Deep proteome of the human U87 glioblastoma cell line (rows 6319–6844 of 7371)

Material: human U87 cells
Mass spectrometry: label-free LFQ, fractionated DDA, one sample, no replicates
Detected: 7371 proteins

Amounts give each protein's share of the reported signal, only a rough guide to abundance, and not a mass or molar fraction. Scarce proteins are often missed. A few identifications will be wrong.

SMYD3 [Q9H7B4]	2.3 ppm
SLC39A6 [Q13433]	2.3 ppm
SNAPC1 [Q16533]	2.3 ppm
PJA2 [O43164]	2.3 ppm
NUS1 [Q96E22]	2.3 ppm
SKI [P12755]	2.3 ppm
DGUOK [Q16854]	2.3 ppm
MTRF1 [O75570]	2.3 ppm
TLE5 [Q08117]	2.3 ppm
PKP4 [Q99569]	2.3 ppm
TMEM51 [Q9NW97]	2.3 ppm
EMC9 [Q9Y3B6]	2.3 ppm
TAFAZZIN [Q16635]	2.3 ppm
GALNT5 [Q7Z7M9]	2.3 ppm
TCHH [Q07283]	2.3 ppm
OGFOD3 [Q6PK18]	2.3 ppm
LIPE [Q05469]	2.3 ppm
FGD1 [P98174]	2.3 ppm
TATDN3 [Q17R31]	2.3 ppm
PPCDC [Q96CD2]	2.3 ppm
CD320 [Q9NPF0]	2.3 ppm
GPR68 [Q15743]	2.3 ppm
TRAF3 [Q13114]	2.3 ppm
MITF [O75030]	2.3 ppm
SLC35G2 [Q8TBE7]	2.3 ppm
SLC9A7 [Q96T83]	2.3 ppm
ATP8A1 [Q9Y2Q0]	2.3 ppm
SH3BP2 [P78314]	2.3 ppm
UGCG [Q16739]	2.3 ppm
MAP4K2 [Q12851]	2.3 ppm
ALDH7A1 [P49419]	2.3 ppm
HELZ2 [Q9BYK8]	2.2 ppm
SKIV2L [Q96BC0]	2.2 ppm
JMJD4 [Q9H9V9]	2.2 ppm
BTBD2 [Q9BX70]	2.2 ppm
MFSD8 [Q8NHS3]	2.2 ppm
BORCS8 [Q96FH0]	2.2 ppm
TRPT1 [Q86TN4]	2.2 ppm
PLCD3 [Q8N3E9]	2.2 ppm
SLC6A9 [P48067]	2.2 ppm
CBX8 [Q9HC52]	2.2 ppm
MCL1 [Q07820]	2.2 ppm
NAA80 [Q93015]	2.2 ppm
FEZ2 [Q9UHY8]	2.2 ppm
METAP1D [Q6UB28]	2.2 ppm
MB21D2 [Q8IYB1]	2.2 ppm
B4GALT4 [O60513]	2.2 ppm
XYLT1 [Q86Y38]	2.2 ppm
POLR3H [Q9Y535]	2.2 ppm
ACTMAP [Q5BKX5]	2.2 ppm
SLC19A1 [P41440]	2.2 ppm
PPFIA3 [O75145]	2.2 ppm
TMPPE [Q6ZT21]	2.2 ppm
KLHL26 [Q53HC5]	2.2 ppm
NFKBIA [P25963]	2.2 ppm
BRMS1L [Q5PSV4]	2.2 ppm
RMND5B [Q96G75]	2.2 ppm
TWNK [Q96RR1]	2.2 ppm
EDEM1 [Q92611]	2.2 ppm
ALS2 [Q96Q42]	2.2 ppm
PEX1 [O43933]	2.2 ppm
IRAK1 [P51617]	2.2 ppm
B7Z286 SH3 and PX domain-containing protein 2B	2.2 ppm
SCMH1 [Q96GD3]	2.2 ppm
TMOD2 [Q9NZR1]	2.2 ppm
NR2F2 [P24468]	2.2 ppm
MED7 [O43513]	2.2 ppm
BRPF1 [P55201]	2.2 ppm
JADE2 [Q9NQC1]	2.2 ppm
CHEK2 [O96017]	2.2 ppm
ACAD8 [Q9UKU7]	2.2 ppm
FCSK [Q8N0W3]	2.2 ppm
PHF2 [O75151]	2.2 ppm
B4DM10 cDNA FLJ58263, highly similar to Microtubule-associated protein 4	2.2 ppm
UBE2J2 [Q8N2K1]	2.2 ppm
POLR3E [Q9NVU0]	2.2 ppm
CCDC117 [Q8IWD4]	2.2 ppm
SDC4 [P31431]	2.2 ppm
GTF2IRD1 [Q9UHL9]	2.1 ppm
CTSK [P43235]	2.1 ppm
MED9 [Q9NWA0]	2.1 ppm
RBFA [Q8N0V3]	2.1 ppm
PTPRB [P23467]	2.1 ppm
SLC37A1 [P57057]	2.1 ppm
AMZ2 [Q86W34]	2.1 ppm
TUBGCP6 [Q96RT7]	2.1 ppm
SLC35C1 [Q96A29]	2.1 ppm
ZNRF2 [Q8NHG8]	2.1 ppm
RSAD1 [Q9HA92]	2.1 ppm
RFXAP [O00287]	2.1 ppm
ZHX3 [Q9H4I2]	2.1 ppm
LDB1 [Q86U70]	2.1 ppm
THEM4 [Q5T1C6]	2.1 ppm
ZBTB38 [Q8NAP3]	2.1 ppm
DPH3 [Q96FX2]	2.1 ppm
CENPQ [Q7L2Z9]	2.1 ppm
PEDS1 [A5PLL7]	2.1 ppm
B4E2V3 non-specific serine/threonine protein kinase	2.1 ppm
DNAJC30 [Q96LL9]	2.1 ppm
PLEKHM1 [Q9Y4G2]	2.1 ppm
RAF1 [P04049]	2.1 ppm
SCYL3 [X6RHX1]	2.1 ppm
OBI1 [Q5W0B1]	2.1 ppm
HAUS2 [Q9NVX0]	2.1 ppm
RERE [Q9P2R6]	2.1 ppm
SNX25 [Q9H3E2]	2.1 ppm
MAGI1 [Q96QZ7]	2.1 ppm
RABL2B/RABL2A [Q9UNT1]	2.1 ppm
FAM193A [P78312]	2.1 ppm
FBXO28 [Q9NVF7]	2.1 ppm
PDGFRB [P09619]	2.1 ppm
TANC2 [Q9HCD6]	2.1 ppm
KANSL1 [A0A0G2JQF4]	2.1 ppm
PAN2 [Q504Q3]	2.1 ppm
ACD [Q96AP0]	2.1 ppm
EZH1 [Q92800]	2.1 ppm
TRAPPC9 [Q96Q05]	2.1 ppm
RNF167 [Q9H6Y7]	2.1 ppm
TAF12 [Q16514]	2.1 ppm
EFCAB14 [O75071]	2.1 ppm
RAB2B [Q8WUD1]	2.1 ppm
TOPBP1 [A7E2X7]	2.1 ppm
MAU2 [Q9Y6X3]	2.1 ppm
ACTR6 [Q9GZN1]	2.1 ppm
GALNT18 [Q6P9A2]	2.1 ppm
NFXL1 [Q6ZNB6]	2.1 ppm
BSCL2 [Q96G97]	2.1 ppm
ACAP3 [Q96P50]	2.1 ppm
HAUS4 [Q9H6D7]	2 ppm
CEP57 [Q86XR8]	2 ppm
FKRP [Q9H9S5]	2 ppm
RXRA [P19793]	2 ppm
PARP12 [Q9H0J9]	2 ppm
SMCR8 [Q8TEV9]	2 ppm
IRAK2 [O43187]	2 ppm
WDR25 [Q64LD2]	2 ppm
ZBTB1 [Q9Y2K1]	2 ppm
ZNF22 [P17026]	2 ppm
NIN [Q8N4C6]	2 ppm
FAM193B [Q96PV7]	2 ppm
AXIN1 [O15169]	2 ppm
NFIX [Q14938]	2 ppm
DNER [Q8NFT8]	2 ppm
ADAT2 [Q7Z6V5]	2 ppm
PLCD1 [P51178]	2 ppm
PXMP4 [Q9Y6I8]	2 ppm
AMPD3 [Q01432]	2 ppm
ZNF292 [O60281]	2 ppm
TMEM120B [A0PK00]	2 ppm
PYROXD1 [Q8WU10]	2 ppm
HRH1 [P35367]	2 ppm
B9D2 [Q9BPU9]	2 ppm
RMI2 [Q96E14]	2 ppm
SWI5 [Q1ZZU3]	2 ppm
SEC11C [Q9BY50]	2 ppm
DALRD3 [Q5D0E6]	2 ppm
TRMT61B [Q9BVS5]	2 ppm
MTMR2 [Q13614]	2 ppm
PTTG1/PTTG2 [O95997]	2 ppm
PEX16 [Q9Y5Y5]	2 ppm
SEC61G [P60059]	2 ppm
TASOR2 [Q5VWN6]	2 ppm
KLF12 [Q9Y4X4]	2 ppm
TTC7B [Q86TV6]	2 ppm
FBXO9 [Q9UK97]	2 ppm
KIAA1191 [Q96A73]	2 ppm
TTMP [Q5BVD1]	2 ppm
SREBF1 [P36956]	2 ppm
FRA10AC1 [Q70Z53]	2 ppm
TRAF1 [Q13077]	1.9 ppm
NRGN [Q92686]	1.9 ppm
PRKD1 [Q15139]	1.9 ppm
NANP [Q8TBE9]	1.9 ppm
HECW2 [Q9P2P5]	1.9 ppm
MALT1 [Q9UDY8]	1.9 ppm
ZC3H8 [Q8N5P1]	1.9 ppm
CYB561A3 [Q8NBI2]	1.9 ppm
MTHFR [P42898]	1.9 ppm
IGFBP3 [P17936]	1.9 ppm
GPRIN1 [Q7Z2K8]	1.9 ppm
TMEM161B [Q8NDZ6]	1.9 ppm
ENTR1 [Q96C92]	1.9 ppm
MFHAS1 [Q9Y4C4]	1.9 ppm
C2orf49 [Q9BVC5]	1.9 ppm
NAAA [Q02083]	1.9 ppm
PRKAR2B [P31323]	1.9 ppm
INPP5F [Q9Y2H2]	1.9 ppm
PLEKHG4 [Q58EX7]	1.9 ppm
TMCC1 [O94876]	1.9 ppm
B4GALT3 [O60512]	1.9 ppm
TTC21B [Q7Z4L5]	1.9 ppm
SFMBT1 [Q9UHJ3]	1.9 ppm
KDM2B [Q8NHM5]	1.9 ppm
MBLAC1 [A4D2B0]	1.9 ppm
POLE2 [P56282]	1.9 ppm
GID4 [Q8IVV7]	1.9 ppm
MOB1B [Q7L9L4]	1.9 ppm
ARRDC1 [Q8N5I2]	1.9 ppm
NEK6 [Q9HC98]	1.9 ppm
RAD51C [O43502]	1.9 ppm
ID1 [P41134]	1.9 ppm
FOXP1 [A0A3B3IRS5]	1.9 ppm
SEC61A2 [Q9H9S3]	1.9 ppm
KIAA1549 [Q9HCM3]	1.9 ppm
TTC28 [Q96AY4]	1.9 ppm
KDM3A [Q9Y4C1]	1.9 ppm
GMEB1 [Q9Y692]	1.9 ppm
PDP2 [Q9P2J9]	1.9 ppm
UBXN8 [O00124]	1.9 ppm
NAA40 [Q86UY6]	1.9 ppm
RBKS [Q9H477]	1.9 ppm
ABTB3 [A6QL63]	1.8 ppm
ZFP37 [Q9Y6Q3]	1.8 ppm
HDAC7 [Q8WUI4]	1.8 ppm
DEF8 [Q6ZN54]	1.8 ppm
MICU1 [Q9BPX6]	1.8 ppm
PCGF2 [P35227]	1.8 ppm
EAF1 [Q96JC9]	1.8 ppm
PEX10 [O60683]	1.8 ppm
Q9NV73 cDNA FLJ10890 fis, clone NT2RP4002071	1.8 ppm
BEND3 [Q5T5X7]	1.8 ppm
STAT5B [P51692]	1.8 ppm
INPP5A [Q14642]	1.8 ppm
IFT43 [Q96FT9]	1.8 ppm
SDHAF3 [Q9NRP4]	1.8 ppm
FBXL19 [Q6PCT2]	1.8 ppm
RPGR [Q92834]	1.8 ppm
NPHP3 [Q7Z494]	1.8 ppm
UVSSA [Q2YD98]	1.8 ppm
XPA [P23025]	1.8 ppm
DHRS1 [Q96LJ7]	1.8 ppm
CLK2 [P49760]	1.8 ppm
ZBTB7B [O15156]	1.8 ppm
LYSMD3 [Q7Z3D4]	1.8 ppm
PCF11 [O94913]	1.8 ppm
GPBP1L1 [Q9HC44]	1.8 ppm
RHOB [P62745]	1.8 ppm
BRCA1 [P38398]	1.8 ppm
PHLDA2 [Q53GA4]	1.8 ppm
FBXW8 [Q8N3Y1]	1.8 ppm
TMEM128 [Q5BJH2]	1.8 ppm
GALNT11 [Q8NCW6]	1.8 ppm
MINK1 [Q8N4C8]	1.8 ppm
SUV39H2 [Q9H5I1]	1.8 ppm
SPG11 [Q96JI7]	1.8 ppm
SNAPC4 [Q5SXM2]	1.8 ppm
MYO9A [B2RTY4]	1.8 ppm
HEATR5A [Q86XA9]	1.8 ppm
SUFU [Q9UMX1]	1.8 ppm
SLC4A11 [Q8NBS3]	1.8 ppm
PMM1 [Q92871]	1.8 ppm
IFT52 [Q9Y366]	1.7 ppm
ESS2 [Q96DF8]	1.7 ppm
MBTPS2 [O43462]	1.7 ppm
ZNF770 [Q6IQ21]	1.7 ppm
MED10 [Q9BTT4]	1.7 ppm
ARNT [P27540]	1.7 ppm
GABPB1 [Q06547]	1.7 ppm
KHNYN [O15037]	1.7 ppm
TUBE1 [Q9UJT0]	1.7 ppm
KCTD3 [Q9Y597]	1.7 ppm
SLC9A1 [P19634]	1.7 ppm
RFTN2 [Q52LD8]	1.7 ppm
CHCHD7 [Q9BUK0]	1.7 ppm
TRNAU1AP [Q9NX07]	1.7 ppm
FLVCR2 [Q9UPI3]	1.7 ppm
CTDNEP1 [O95476]	1.7 ppm
CLN5 [O75503]	1.7 ppm
KAT6A [Q92794]	1.7 ppm
TCF3 [P15923]	1.7 ppm
NUDT18 [Q6ZVK8]	1.7 ppm
GTF2I [P78347]	1.7 ppm
PTPRM [P28827]	1.7 ppm
B3KMG8 cDNA FLJ10953 fis, clone PLACE1000380, highly similar to Zinc finger CCCH domain-containing protein 13	1.7 ppm
TNFAIP1 [Q13829]	1.7 ppm
PTS [Q03393]	1.7 ppm
C1orf174 [Q8IYL3]	1.7 ppm
MBD1 [Q9UIS9]	1.7 ppm
TMEM185B/TMEM185A [Q9H7F4]	1.7 ppm
SAC3D1 [A6NKF1]	1.7 ppm
TTC8 [Q8TAM2]	1.7 ppm
STARD5 [Q9NSY2]	1.7 ppm
VRK3 [Q8IV63]	1.7 ppm
SLC26A2 [P50443]	1.7 ppm
ZNF146 [Q15072]	1.7 ppm
CALHM5 [Q8N5C1]	1.7 ppm
NDUFAF5 [Q5TEU4]	1.7 ppm
C1GALT1C1 [Q96EU7]	1.7 ppm
FOXP4 [Q8IVH2]	1.7 ppm
BMP2 [P12643]	1.7 ppm
BBS2 [Q9BXC9]	1.7 ppm
ZBTB17 [Q13105]	1.7 ppm
ZHX1 [Q9UKY1]	1.7 ppm
SLC25A44 [Q96H78]	1.7 ppm
SZT2 [Q5T011]	1.7 ppm
PDSS1 [Q5T2R2]	1.7 ppm
PPIP5K1 [Q6PFW1]	1.7 ppm
SNAPC3 [Q92966]	1.7 ppm
ZFAND2B [Q8WV99]	1.7 ppm
SLC7A11 [Q9UPY5]	1.7 ppm
SHFL [Q9NUL5]	1.7 ppm
C8orf88 [P0DMB2]	1.7 ppm
RAB20 [Q9NX57]	1.7 ppm
BTN2A1/BTN2A2 [Q7KYR7]	1.7 ppm
TOM1L1 [O75674]	1.7 ppm
FAM107B [Q9H098]	1.7 ppm
CSNK1G2 [P78368]	1.7 ppm
FBXW2 [Q9UKT8]	1.7 ppm
TOMM40L [Q969M1]	1.7 ppm
RAD51AP1 [Q96B01]	1.6 ppm
ASPM [Q8IZT6]	1.6 ppm
RAP2A [P10114]	1.6 ppm
TNFAIP8L3 [Q5GJ75]	1.6 ppm
ZNF609 [O15014]	1.6 ppm
NFASC [O94856]	1.6 ppm
LIPA [P38571]	1.6 ppm
PKNOX1 [P55347]	1.6 ppm
INTS11 [Q5TA45]	1.6 ppm
BHLHE40 [O14503]	1.6 ppm
SLC25A16 [P16260]	1.6 ppm
SLC19A3 [Q9BZV2]	1.6 ppm
RAP1GAP [P47736]	1.6 ppm
DESI2 [Q9BSY9]	1.6 ppm
DERPC [P0CG12]	1.6 ppm
IL36RN [Q9UBH0]	1.6 ppm
ALKBH1 [Q13686]	1.6 ppm
KCNN4 [O15554]	1.6 ppm
USP46 [P62068]	1.6 ppm
TNK2 [Q07912]	1.6 ppm
EEF2KMT/FAM86B1/FAM86B2 [Q96G04]	1.6 ppm
PHC3 [Q8NDX5]	1.6 ppm
GRN [P28799]	1.6 ppm
MMS22L [Q6ZRQ5]	1.6 ppm
IFT140 [Q96RY7]	1.6 ppm
FBXO45 [P0C2W1]	1.6 ppm
TARBP1 [Q13395]	1.6 ppm
ZNF687 [Q8N1G0]	1.6 ppm
NAV3 [Q8IVL0]	1.6 ppm
POM121 [Q96HA1]	1.6 ppm
FBXL15 [Q9H469]	1.6 ppm
ZNF277 [Q9NRM2]	1.6 ppm
BCORL1 [Q5H9F3]	1.6 ppm
E2F4 [Q16254]	1.6 ppm
RNF139 [Q8WU17]	1.6 ppm
NPTXR [O95502]	1.6 ppm
A8K6D4 NAD kinase	1.6 ppm
ITGA7 [Q13683]	1.6 ppm
TAF8 [Q7Z7C8]	1.6 ppm
ZNF524 [Q96C55]	1.6 ppm
ZNF768 [Q9H5H4]	1.6 ppm
FAM3A [P98173]	1.6 ppm
PHAF1 [Q9BSU1]	1.6 ppm
PTPN7 [P35236]	1.6 ppm
KATNIP [O60303]	1.6 ppm
DVL1/DVL1P1 [O14640]	1.6 ppm
ZNF836 [Q6ZNA1]	1.6 ppm
RGP1 [Q92546]	1.6 ppm
GALNT4 [Q8N4A0]	1.6 ppm
PMS1 [P54277]	1.6 ppm
TFPT [P0C1Z6]	1.6 ppm
PGBD1 [Q96JS3]	1.6 ppm
RNPC3 [Q96LT9]	1.6 ppm
ALKBH2 [Q6NS38]	1.6 ppm
LTBP3 [Q9NS15]	1.5 ppm
MFSD5 [Q6N075]	1.5 ppm
ADPRH [P54922]	1.5 ppm
WDTC1 [Q8N5D0]	1.5 ppm
HERPUD2 [Q9BSE4]	1.5 ppm
SYBU [Q9NX95]	1.5 ppm
TPGS1 [Q6ZTW0]	1.5 ppm
PRR11 [Q96HE9]	1.5 ppm
ZNF316 [A6NFI3]	1.5 ppm
FOXJ2 [Q9P0K8]	1.5 ppm
RBM47 [A0AV96]	1.5 ppm
ZBTB11 [O95625]	1.5 ppm
PEX12 [O00623]	1.5 ppm
NEXN [Q0ZGT2]	1.5 ppm
PTBP2 [Q9UKA9]	1.5 ppm
FIZ1 [Q96SL8]	1.5 ppm
SIAE [Q9HAT2]	1.5 ppm
MTFMT [Q96DP5]	1.5 ppm
GLRX2 [Q9NS18]	1.5 ppm
DPY19L3 [Q6ZPD9]	1.5 ppm
PLEKHA1 [Q9HB21]	1.5 ppm
TRMT12 [Q53H54]	1.5 ppm
UBTD2 [Q8WUN7]	1.5 ppm
FGD3 [Q5JSP0]	1.5 ppm
KLHL21 [Q9UJP4]	1.5 ppm
MAPDA [Q6DHV7]	1.5 ppm
RNF187 [Q5TA31]	1.5 ppm
TMCO3 [Q6UWJ1]	1.5 ppm
RWDD2B [P57060]	1.5 ppm
ST6GALNAC4 [A8K7N4]	1.5 ppm
ERCC8 [Q13216]	1.5 ppm
ELK1 [P19419]	1.5 ppm
RAB3IL1 [Q8TBN0]	1.5 ppm
TNFRSF10D [Q9UBN6]	1.5 ppm
TMEM68 [Q96MH6]	1.5 ppm
TGFB1 [P01137]	1.5 ppm
RBM18 [Q96H35]	1.5 ppm
TTC13 [Q8NBP0]	1.5 ppm
LRRC57 [Q8N9N7]	1.5 ppm
SARAF [Q96BY9]	1.5 ppm
TMC7 [Q7Z402]	1.5 ppm
APBA3 [O96018]	1.5 ppm
LIAT1 [Q6ZQX7]	1.5 ppm
RAB11FIP2 [Q7L804]	1.5 ppm
ERCC6 [Q03468]	1.5 ppm
ARHGAP39 [Q9C0H5]	1.5 ppm
SLBP [Q14493]	1.5 ppm
GALNT10 [Q86SR1]	1.5 ppm
MMADHC [Q9H3L0]	1.5 ppm
RNF135 [Q8IUD6]	1.5 ppm
SMIM26 [A0A096LP01]	1.5 ppm
NOA1 [Q8NC60]	1.5 ppm
FANCA [O15360]	1.5 ppm
CLSTN1 [O94985]	1.5 ppm
ANO8 [Q9HCE9]	1.5 ppm
HFE [Q30201]	1.5 ppm
LIFR [P42702]	1.4 ppm
B8XCX8 EPC1/ASXL2b fusion protein	1.4 ppm
AK5 [Q9Y6K8]	1.4 ppm
MAPKBP1 [O60336]	1.4 ppm
FAIM [Q9NVQ4]	1.4 ppm
KIAA0513 [O60268]	1.4 ppm
ALG9 [Q9H6U8]	1.4 ppm
SPEG [Q15772]	1.4 ppm
CHTF8 [P0CG13]	1.4 ppm
SERGEF [Q9UGK8]	1.4 ppm
CDKN3 [Q16667]	1.4 ppm
NUDT7 [P0C024]	1.4 ppm
KCNAB2 [Q13303]	1.4 ppm
SLC35A3/MFSD14A [Q9Y2D2]	1.4 ppm
EME1 [Q96AY2]	1.4 ppm
PIK3CB [P42338]	1.4 ppm
ARHGAP23 [Q9P227]	1.4 ppm
RNFT1 [Q5M7Z0]	1.4 ppm
TTK [P33981]	1.4 ppm
DENND11 [A4D1U4]	1.4 ppm
RGS20 [O76081]	1.4 ppm
RASIP1 [Q5U651]	1.4 ppm
FAT1 [Q14517]	1.4 ppm
DNAJB5 [O75953]	1.4 ppm
ING3 [Q9NXR8]	1.4 ppm
ANAPC16 [Q96DE5]	1.4 ppm
ADGRG1 [Q9Y653]	1.4 ppm
RTKN [Q9BST9]	1.4 ppm
PRUNE2 [Q8WUY3]	1.4 ppm
NTHL1 [P78549]	1.4 ppm
ZMAT3 [Q9HA38]	1.4 ppm
ZNF460 [Q14592]	1.4 ppm
UST [Q9Y2C2]	1.4 ppm
CREG1 [O75629]	1.4 ppm
FSTL1 [Q12841]	1.4 ppm
ATXN1 [P54253]	1.4 ppm
ORAI1 [Q96D31]	1.4 ppm
CLVS2 [Q5SYC1]	1.4 ppm
HPSE [Q9Y251]	1.4 ppm
CTBS [Q01459]	1.4 ppm
CRIPT [Q9P021]	1.4 ppm
FOXC1 [Q12948]	1.4 ppm
BLTP1 [Q2LD37]	1.4 ppm
DUS4L [O95620]	1.4 ppm
PRIMPOL [Q96LW4]	1.4 ppm
GET1 [O00258]	1.4 ppm
CHPT1 [Q8WUD6]	1.4 ppm
ZNF608 [Q9ULD9]	1.4 ppm
R3HDM4 [Q96D70]	1.4 ppm
BARD1 [Q99728]	1.4 ppm
VEZT [Q9HBM0]	1.4 ppm
B3KPX5 Asparaginyl-tRNA synthetase	1.4 ppm
EID2 [Q8N6I1]	1.4 ppm
GPR39 [O43194]	1.4 ppm
SERINC5 [Q86VE9]	1.4 ppm
A8K7W3 Protein SGT1 homolog	1.3 ppm
TIPIN [Q9BVW5]	1.3 ppm
TNFRSF12A [Q9NP84]	1.3 ppm
DSE [Q9UL01]	1.3 ppm
STARD3 [Q14849]	1.3 ppm
IFT70B/IFT70A [Q8N4P2]	1.3 ppm
MCRIP2 [Q9BUT9]	1.3 ppm
PLA2G6 [O60733]	1.3 ppm
UBN1 [Q9NPG3]	1.3 ppm
SLC25A19 [Q9HC21]	1.3 ppm
SPPL2B [Q8TCT7]	1.3 ppm
B4DNL3 cDNA FLJ53145, highly similar to Ankycorbin	1.3 ppm
PAXIP1 [Q6ZW49]	1.3 ppm
ARSL [P51690]	1.3 ppm
TAF5L [O75529]	1.3 ppm
GTF3A [Q92664]	1.3 ppm
RYBP [Q8N488]	1.3 ppm
CLUAP1 [Q96AJ1]	1.3 ppm
USP54 [Q70EL1]	1.3 ppm
B4DPC0 cDNA FLJ52713, moderately similar to Mus musculus leucine rich repeat (in FLII) interacting protein 1 (Lrrfip1), mRNA	1.3 ppm
ADSS1 [Q8N142]	1.3 ppm
PIAS1 [O75925]	1.3 ppm
HSPA12A [O43301]	1.3 ppm
CCDC106 [Q9BWC9]	1.3 ppm
WWC2 [Q6AWC2]	1.3 ppm
TGFBR2 [P37173]	1.3 ppm
GTF2H5 [Q6ZYL4]	1.3 ppm
HMG20B [Q9P0W2]	1.3 ppm
JOSD2 [Q8TAC2]	1.3 ppm
DVL3 [Q92997]	1.3 ppm
SMIM8 [Q96KF7]	1.3 ppm
DEPDC1 [Q5TB30]	1.3 ppm
ARHGAP11A [Q6P4F7]	1.3 ppm
GJC1 [P36383]	1.3 ppm
NAB1 [Q13506]	1.3 ppm
ARFGEF3 [Q5TH69]	1.3 ppm
STK11 [Q15831]	1.3 ppm
CALML5 [Q9NZT1]	1.3 ppm
DOLK [Q9UPQ8]	1.3 ppm
ICMT [O60725]	1.3 ppm
BANP [B4DE54]	1.3 ppm
MSRB3 [F5H6G9]	1.3 ppm
C10orf12 [A0PJI9]	1.3 ppm
ANXA13 [Q6FHB6]	1.3 ppm
SNAP47 [Q5SQN1]	1.3 ppm
DCLK2 [Q8N568]	1.3 ppm
STRADA [Q7RTN6]	1.3 ppm
NDEL1 [A0A1G4P1I6]	1.3 ppm
GAS2L1 [Q99501]	1.3 ppm
GMIP [Q9P107]	1.3 ppm
MGA [Q8IWI9]	1.3 ppm
TOPORS [Q9NS56]	1.3 ppm